# Proteasome subunit alpha type-4 (Prosalpha3), Drosophila melanogaster [P18053]

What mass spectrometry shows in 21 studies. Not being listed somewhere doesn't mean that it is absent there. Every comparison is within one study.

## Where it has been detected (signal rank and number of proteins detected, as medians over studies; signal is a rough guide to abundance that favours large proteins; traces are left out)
- embryo  #120 of 1600 (1 study)
- preblastoderm embryo extract  #150 of 2500 (1 study)
- prepupa  #380 of 6900 (1 study)
- head  #350 of 4600 (4 studies, 200 to 650)
- testis  #410 of 5700 (1 study)
- larva  #450 of 5100 (2 studies, 350 to 540)
- S2 cells (Drosophila melanogaster with Cricket paralysis virus)  #250 of 1400 (1 study)
- whole body  #400 of 3100 (3 studies, 320 to 520)
- S2 cells  #260 of 1400 (1 study)
- S2R+ cells  #680 of 4200 (1 study)
- male accessory gland  #400 of 1500 (1 study)
- trachea  #380 of 700 (1 study)
- flight muscle  #710 of 2200 (1 study)
- midgut  #690 of 1900 (2 studies, 560 to 820)
- female reproductive tract  #720 of 1700 (1 study)

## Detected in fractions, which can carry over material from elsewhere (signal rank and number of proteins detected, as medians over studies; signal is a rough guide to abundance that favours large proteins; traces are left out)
- L2-4 cells, cytoplasm  #280 of 3300 (1 study)
- L2-4 cells, membranes  #400 of 3900 (1 study)
- brain, mitochondria  #370 of 2000 (1 study)
- L2-4 cells, soluble nuclear extract  #740 of 3800 (1 study)
- L2-4 cells, chromatin  #880 of 3400 (1 study)

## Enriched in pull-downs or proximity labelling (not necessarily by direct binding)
- cytosolic V5-TurboID vs lacZ without TurboID, in NeutrAvidin pull-downs of biotinylated proteins from fat body of Drosophila melanogaster larvae 0 h after wing imaginal disc ablation: quantified only in cytosolic V5-TurboID (n=3)
- cytosolic V5-TurboID vs lacZ without TurboID, in NeutrAvidin pull-downs of biotinylated proteins from fat body of non-ablated Drosophila melanogaster larvae, sampled at the 0 h time point: 7.1-fold (n=3)
- Cmb:GFP with GFP nanobody-TurboID vs flies without Cmb:GFP, in streptavidin pull-downs from testes lysates of Drosophila expressing GFP nanobody-TurboID: 2-fold (n=3)